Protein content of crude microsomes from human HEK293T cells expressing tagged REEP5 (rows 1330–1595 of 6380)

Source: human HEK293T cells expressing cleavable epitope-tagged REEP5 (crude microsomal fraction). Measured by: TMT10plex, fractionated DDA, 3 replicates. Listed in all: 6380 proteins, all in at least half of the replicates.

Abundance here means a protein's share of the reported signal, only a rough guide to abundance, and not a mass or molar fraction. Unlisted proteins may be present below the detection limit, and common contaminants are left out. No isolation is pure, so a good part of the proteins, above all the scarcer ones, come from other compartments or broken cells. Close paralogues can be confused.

  EIF5, Eukaryotic translation initiation factor 5 [0.013%]
  WARS1, Tryptophan--tRNA ligase, cytoplasmic [0.013%]
  RTTN, Rotatin [0.013%]
  ERMP1, Endoplasmic reticulum metallopeptidase 1 [0.013%]
  EIF6, Eukaryotic translation initiation factor 6 [0.013%]
  POLA1, DNA polymerase alpha catalytic subunit [0.013%]
  NAA11, N-alpha-acetyltransferase 11 [0.013%]
  UCHL5, Ubiquitin carboxyl-terminal hydrolase isozyme L5 [0.013%]
  TMEM214, Transmembrane protein 214 [0.013%]
  MRPL20, Large ribosomal subunit protein bL20m [0.013%]
  RBM3, RNA-binding protein 3 [0.013%]
  CYB5B, Cytochrome b5 type B [0.013%]
  CDK4, Cyclin-dependent kinase 4 [0.013%]
  KNL1, Outer kinetochore KNL1 complex subunit KNL1 [0.013%]
  LAP3, Cytosol aminopeptidase [0.013%]
  TSR1, Pre-rRNA-processing protein TSR1 homolog [0.013%]
  TMEM33, Transmembrane protein 33 [0.013%]
  SNAP29, Synaptosomal-associated protein 29 [0.013%]
  GTF3C4, General transcription factor 3C polypeptide 4 [0.012%]
  PIGK, GPI-anchor transamidase [0.012%]
  FYN, Tyrosine-protein kinase Fyn [0.012%]
  RBM26, RNA-binding protein 26 [0.012%]
  EIF2S2, Eukaryotic translation initiation factor 2 subunit 2 [0.012%]
  GLE1, mRNA export factor GLE1 [0.012%]
  SUPT6H, Transcription elongation factor SPT6 [0.012%]
  MTHFD1L, Monofunctional C1-tetrahydrofolate synthase, mitochondrial [0.012%]
  SDHB, Succinate dehydrogenase [ubiquinone] iron-sulfur subunit, mitochondrial [0.012%]
  VDAC3, Non-selective voltage-gated ion channel VDAC3 [0.012%]
  CHORDC1, Cysteine and histidine-rich domain-containing protein 1 [0.012%]
  ZRANB2, Zinc finger Ran-binding domain-containing protein 2 [0.012%]
  HELLS, Lymphoid-specific helicase [0.012%]
  UBE2V1, Ubiquitin-conjugating enzyme E2 variant 1 [0.012%]
  SNRPD2, Small nuclear ribonucleoprotein Sm D2 [0.012%]
  ANKLE2, Ankyrin repeat and LEM domain-containing protein 2 [0.012%]
  GSTK1, Glutathione S-transferase kappa 1 [0.012%]
  PTK7, Inactive tyrosine-protein kinase 7 [0.012%]
  PSMB6, Proteasome subunit beta type-6 [0.012%]
  NAPG, Gamma-soluble NSF attachment protein [0.012%]
  TMOD3, Tropomodulin-3 [0.012%]
  UBE2V2, Ubiquitin-conjugating enzyme E2 variant 2 [0.012%]
  GPAT4, Glycerol-3-phosphate acyltransferase 4 [0.012%]
  UBA6, Ubiquitin-like modifier-activating enzyme 6 [0.012%]
  DPP3, Dipeptidyl peptidase 3 [0.012%]
  STUB1, E3 ubiquitin-protein ligase CHIP [0.012%]
  ZMAT2, Zinc finger matrin-type protein 2 [0.012%]
  THOP1, Thimet oligopeptidase [0.012%]
  SLC7A5, Large neutral amino acids transporter small subunit 1 [0.012%]
  ALG5, Dolichyl-phosphate beta-glucosyltransferase [0.012%]
  COG3, Conserved oligomeric Golgi complex subunit 3 [0.012%]
  BRIX1, Ribosome biogenesis protein BRX1 homolog [0.012%]
  TUBGCP2, Gamma-tubulin complex component 2 [0.012%]
  GOLGA3, Golgin subfamily A member 3 [0.012%]
  GPX8, Probable glutathione peroxidase 8 [0.012%]
  THOC7, THO complex subunit 7 [0.012%]
  FLII, Protein flightless-1 homolog [0.012%]
  DDX19B, ATP-dependent RNA helicase DDX19B [0.012%]
  METAP1, Methionine aminopeptidase 1 [0.012%]
  DDX19A, ATP-dependent RNA helicase DDX19A [0.012%]
  RAC1, Ras-related C3 botulinum toxin substrate 1 [0.012%]
  KIF2A, Kinesin-like protein KIF2A [0.012%]
  WFS1, Wolframin [0.012%]
  CBR1, Carbonyl reductase [NADPH] 1 [0.012%]
  HLA-C, HLA class I histocompatibility antigen, C alpha chain [0.012%]
  PMPCA, Mitochondrial-processing peptidase subunit alpha [0.012%]
  FANCI, Fanconi anemia group I protein [0.012%]
  AFG2A, ATPase family gene 2 protein homolog A [0.012%]
  UBE4A, Ubiquitin conjugation factor E4 A [0.012%]
  PPP2CB, Serine/threonine-protein phosphatase 2A catalytic subunit beta isoform [0.012%]
  CALD1, Caldesmon [0.012%]
  CYP20A1, Cytochrome P450 20A1 [0.012%]
  SAMHD1, Deoxynucleoside triphosphate triphosphohydrolase SAMHD1 [0.012%]
  PPP2CA, Serine/threonine-protein phosphatase 2A catalytic subunit alpha isoform [0.012%]
  ATP6AP1, V-type proton ATPase subunit S1 [0.012%]
  MYH14, Myosin-14 [0.012%]
  LAMTOR1, Ragulator complex protein LAMTOR1 [0.012%]
  HTT, Huntingtin [0.012%]
  TMEM87A, Transmembrane protein 87A [0.012%]
  CTNND1, Catenin delta-1 [0.012%]
  ACOT7, Cytosolic acyl coenzyme A thioester hydrolase [0.012%]
  LPCAT1, Lysophosphatidylcholine acyltransferase 1 [0.012%]
  TWF1, Twinfilin-1 [0.012%]
  PI4K2A, Phosphatidylinositol 4-kinase type 2-alpha [0.012%]
  UMPS, Uridine 5'-monophosphate synthase [0.012%]
  OSBPL8, Oxysterol-binding protein-related protein 8 [0.012%]
  TRMT6, tRNA (adenine(58)-N(1))-methyltransferase non-catalytic subunit TRM6 [0.012%]
  IDE, Insulin-degrading enzyme [0.012%]
  WDR12, Ribosome biogenesis protein WDR12 [0.012%]
  DLD, Dihydrolipoyl dehydrogenase, mitochondrial [0.012%]
  PUS7, Pseudouridylate synthase 7 homolog [0.012%]
  CNPY2, Protein canopy homolog 2 [0.012%]
  CLIP1, CAP-Gly domain-containing linker protein 1 [0.012%]
  USP15, Ubiquitin carboxyl-terminal hydrolase 15 [0.012%]
  RAB3D, Ras-related protein Rab-3D [0.012%]
  AGPAT4, 1-acyl-sn-glycerol-3-phosphate acyltransferase delta [0.012%]
  GLYR1, Cytokine-like nuclear factor N-PAC [0.012%]
  PEX14, Peroxisomal membrane protein PEX14 [0.012%]
  FTL, Ferritin light chain [0.012%]
  SNX1, Sorting nexin-1 [0.012%]
  XPNPEP1, Xaa-Pro aminopeptidase 1 [0.012%]
  CDC73, Parafibromin [0.012%]
  HK2, Hexokinase-2 [0.012%]
  CLPTM1L, Lipid scramblase CLPTM1L [0.011%]
  SEPTIN8, Septin-8 [0.011%]
  RPL7L1, Ribosomal protein uL30-like [0.011%]
  SNX5, Sorting nexin-5 [0.011%]
  ADAM10, Disintegrin and metalloproteinase domain-containing protein 10 [0.011%]
  NUP188, Nucleoporin NUP188 [0.011%]
  ACSL4, Long-chain-fatty-acid--CoA ligase 4 [0.011%]
  NSA2, Ribosome biogenesis protein NSA2 homolog [0.011%]
  UBE2O, (E3-independent) E2 ubiquitin-conjugating enzyme [0.011%]
  ARL6IP5, PRA1 family protein 3 [0.011%]
  NXF1, Nuclear RNA export factor 1 [0.011%]
  SNX27, Sorting nexin-27 [0.011%]
  CLGN, Calmegin [0.011%]
  ATP5F1C, ATP synthase F(1) complex subunit gamma, mitochondrial [0.011%]
  RDH14, Retinol dehydrogenase 14 [0.011%]
  STX10, Syntaxin-10 [0.011%]
  PRKAR1A, cAMP-dependent protein kinase type I-alpha regulatory subunit [0.011%]
  SYNE2, Nesprin-2 [0.011%]
  SRP14, Signal recognition particle 14 kDa protein [0.011%]
  TRO, Trophinin [0.011%]
  NACA, Nascent polypeptide-associated complex subunit alpha, muscle-specific form [0.011%]
  NAMPT, Nicotinamide phosphoribosyltransferase [0.011%]
  UTP4, U3 small nucleolar RNA-associated protein 4 homolog [0.011%]
  CDK5, Cyclin-dependent kinase 5 [0.011%]
  RPAP3, RNA polymerase II-associated protein 3 [0.011%]
  SUGT1, Protein SGT1 homolog [0.011%]
  UFSP2, Ufm1-specific protease 2 [0.011%]
  PAPSS1, Bifunctional 3'-phosphoadenosine 5'-phosphosulfate synthase 1 [0.011%]
  PWP2, Periodic tryptophan protein 2 homolog [0.011%]
  PTPN2, Tyrosine-protein phosphatase non-receptor type 2 [0.011%]
  EPB41, Protein 4.1 [0.011%]
  STK26, Serine/threonine-protein kinase 26 [0.011%]
  ESF1, ESF1 homolog [0.011%]
  YTHDC1, YTH domain-containing protein 1 [0.011%]
  RBM12, RNA-binding protein 12 [0.011%]
  CERS1, Ceramide synthase 1 [0.011%]
  CDC42, Cell division control protein 42 homolog [0.011%]
  TOM1, Target of Myb1 membrane trafficking protein [0.011%]
  RRP9, U3 small nucleolar RNA-interacting protein 2 [0.011%]
  UBE2T, Ubiquitin-conjugating enzyme E2 T [0.011%]
  UGGT2, UDP-glucose:glycoprotein glucosyltransferase 2 [0.011%]
  SARNP, SAP domain-containing ribonucleoprotein [0.011%]
  TNKS1BP1, 182 kDa tankyrase-1-binding protein [0.011%]
  RAE1, mRNA export factor RAE1 [0.011%]
  ATXN10, Ataxin-10 [0.011%]
  SWAP70, Switch-associated protein 70 [0.011%]
  TRIP12, E3 ubiquitin-protein ligase TRIP12 [0.011%]
  GAPVD1, GTPase-activating protein and VPS9 domain-containing protein 1 [0.011%]
  NDC80, Kinetochore protein NDC80 homolog [0.011%]
  CSNK2A2, Casein kinase II subunit alpha' [0.011%]
  L1RE1, LINE-1 retrotransposable element ORF1 protein [0.011%]
  PPP4R3A, Serine/threonine-protein phosphatase 4 regulatory subunit 3A [0.011%]
  EIF2A, Eukaryotic translation initiation factor 2A [0.011%]
  PPP4R3B, Serine/threonine-protein phosphatase 4 regulatory subunit 3B [0.011%]
  PSMB7, Proteasome subunit beta type-7 [0.011%]
  POLR1E, DNA-directed RNA polymerase I subunit RPA49 [0.011%]
  DDX31, ATP-dependent DNA helicase DDX31 [0.011%]
  HDGFL2, Hepatoma-derived growth factor-related protein 2 [0.011%]
  NENF, Neudesin [0.011%]
  DST, Dystonin [0.011%]
  WDR33, pre-mRNA 3' end processing protein WDR33 [0.011%]
  CHD2, Chromodomain-helicase-DNA-binding protein 2 [0.011%]
  BAG6, Large proline-rich protein BAG6 [0.011%]
  RAB4B, Ras-related protein Rab-4B [0.011%]
  CDC37, Hsp90 co-chaperone Cdc37 [0.011%]
  CLCN5, H(+)/Cl(-) exchange transporter 5 [0.011%]
  ADSS2, Adenylosuccinate synthetase isozyme 2 [0.011%]
  ARHGEF28, Rho guanine nucleotide exchange factor 28 [0.011%]
  TMTC3, Protein O-mannosyl-transferase TMTC3 [0.011%]
  RBM17, Splicing factor 45 [0.011%]
  TMED3, Transmembrane emp24 domain-containing protein 3 [0.011%]
  DHX8, ATP-dependent RNA helicase DHX8 [0.011%]
  EFHD1, EF-hand domain-containing protein D1 [0.011%]
  NUP107, Nuclear pore complex protein Nup107 [0.011%]
  CTPS2, CTP synthase 2 [0.011%]
  ROCK1, Rho-associated protein kinase 1 [0.011%]
  ACTL6A, Actin-like protein 6A [0.011%]
  ADNP, Activity-dependent neuroprotector homeobox protein [0.011%]
  TM9SF2, Transmembrane 9 superfamily member 2 [0.011%]
  MED17, Mediator of RNA polymerase II transcription subunit 17 [0.011%]
  RUFY2, RUN and FYVE domain-containing protein 2 [0.011%]
  AAMP, Angio-associated migratory cell protein [0.011%]
  ATP6V1H, V-type proton ATPase subunit H [0.011%]
  STMN1, Stathmin [0.011%]
  EIF2B3, Translation initiation factor eIF2B subunit gamma [0.011%]
  LARP4B, La-related protein 4B [0.011%]
  UBE2K, Ubiquitin-conjugating enzyme E2 K [0.011%]
  RAB21, Ras-related protein Rab-21 [0.011%]
  USP33, Ubiquitin carboxyl-terminal hydrolase 33 [0.011%]
  FTH1, Ferritin heavy chain [0.011%]
  CLK2, Dual specificity protein kinase CLK2 [0.011%]
  TXNRD1, Thioredoxin reductase 1, cytoplasmic [0.011%]
  CSTF3, Cleavage stimulation factor subunit 3 [0.011%]
  EHD1, EH domain-containing protein 1 [0.011%]
  NOC4L, Nucleolar complex protein 4 homolog [0.011%]
  PFKL, ATP-dependent 6-phosphofructokinase, liver type [0.011%]
  EMC7, Endoplasmic reticulum membrane protein complex subunit 7 [0.011%]
  PIGS, GPI-anchor transamidase component PIGS [0.011%]
  PI4K2B, Phosphatidylinositol 4-kinase type 2-beta [0.011%]
  NCAPH, Condensin complex subunit 2 [0.011%]
  LPCAT2, Lysophosphatidylcholine acyltransferase 2 [0.011%]
  DCP1A, mRNA-decapping enzyme 1A [0.01%]
  UBXN4, UBX domain-containing protein 4 [0.01%]
  ZNHIT6, Box C/D snoRNA protein 1 [0.01%]
  SEC16A, Protein transport protein Sec16A [0.01%]
  GOT1, Aspartate aminotransferase, cytoplasmic [0.01%]
  TMED5, Transmembrane emp24 domain-containing protein 5 [0.01%]
  SMARCE1, SWI/SNF-related matrix-associated actin-dependent regulator of chromatin subfamily E member 1 [0.01%]
  PAK1IP1, p21-activated protein kinase-interacting protein 1 [0.01%]
  ADSL, Adenylosuccinate lyase [0.01%]
  CUX1, Homeobox protein cut-like 1 [0.01%]
  KIF20B, Kinesin-like protein KIF20B [0.01%]
  FLNC, Filamin-C [0.01%]
  ROCK2, Rho-associated protein kinase 2 [0.01%]
  NUP98, Nuclear pore complex protein Nup98-Nup96 [0.01%]
  KYAT3, Kynurenine--oxoglutarate transaminase 3 [0.01%]
  PGM2, Phosphopentomutase [0.01%]
  CARM1, Histone-arginine methyltransferase CARM1 [0.01%]
  XPOT, Exportin-T [0.01%]
  TSNAX, Translin-associated protein X [0.01%]
  MSI1, RNA-binding protein Musashi homolog 1 [0.01%]
  SLC12A2, Solute carrier family 12 member 2 [0.01%]
  NOL11, Nucleolar protein 11 [0.01%]
  ACO2, Aconitate hydratase, mitochondrial [0.01%]
  DLST, Dihydrolipoyllysine-residue succinyltransferase component of 2-oxoglutarate dehydrogenase complex, mitochondrial [0.01%]
  COPS3, COP9 signalosome complex subunit 3 [0.01%]
  MRI1, Methylthioribose-1-phosphate isomerase [0.01%]
  WNK1, Serine/threonine-protein kinase WNK1 [0.01%]
  ANAPC7, Anaphase-promoting complex subunit 7 [0.01%]
  SPECC1L, Cytospin-A [0.01%]
  SSR4, Translocon-associated protein subunit delta [0.01%]
  TTC4, Tetratricopeptide repeat protein 4 [0.01%]
  NEURL4, Neuralized-like protein 4 [0.01%]
  WDR77, Methylosome protein WDR77 [0.01%]
  ABCC5, ATP-binding cassette sub-family C member 5 [0.01%]
  PML, Protein PML [0.01%]
  WDR6, tRNA (34-2'-O)-methyltransferase regulator WDR6 [0.01%]
  NNT, NAD(P) transhydrogenase, mitochondrial [0.01%]
  PRRC2A, Protein PRRC2A [0.01%]
  RAB33B, Ras-related protein Rab-33B [0.01%]
  STK4, Serine/threonine-protein kinase 4 [0.01%]
  COLEC12, Collectin-12 [0.01%]
  DDT, D-dopachrome decarboxylase [0.01%]
  ENO3, Beta-enolase [0.01%]
  STX5, Syntaxin-5 [0.01%]
  PKN2, Serine/threonine-protein kinase N2 [0.01%]
  ATF6, Cyclic AMP-dependent transcription factor ATF-6 alpha [0.01%]
  CLPTM1, Putative lipid scramblase CLPTM1 [0.01%]
  PRKACA, cAMP-dependent protein kinase catalytic subunit alpha [0.01%]
  CDK12, Cyclin-dependent kinase 12 [0.01%]
  RBM15, RNA-binding protein 15 [0.01%]
  HTATSF1, 17S U2 SnRNP complex component HTATSF1 [0.01%]
  PHF6, PHD finger protein 6 [0.01%]
  IPO4, Importin-4 [0.01%]
  TTC13, Tetratricopeptide repeat protein 13 [0.01%]
  UNC45A, Protein unc-45 homolog A [0.01%]
  DNAJC2, DnaJ homolog subfamily C member 2 [0.01%]
  ARMC6, Armadillo repeat-containing protein 6 [0.01%]
  TRAPPC8, Trafficking protein particle complex subunit 8 [0.01%]
  PBXIP1, Pre-B-cell leukemia transcription factor-interacting protein 1 [0.01%]
  DCAF1, DDB1- and CUL4-associated factor 1 [0.01%]
  KIF4A, Chromosome-associated kinesin KIF4A [0.01%]
  BOD1L1, Biorientation of chromosomes in cell division protein 1-like 1 [0.01%]
  MMTAG2, Multiple myeloma tumor-associated protein 2 [0.01%]
  SEPTIN2, Septin-2 [0.01%]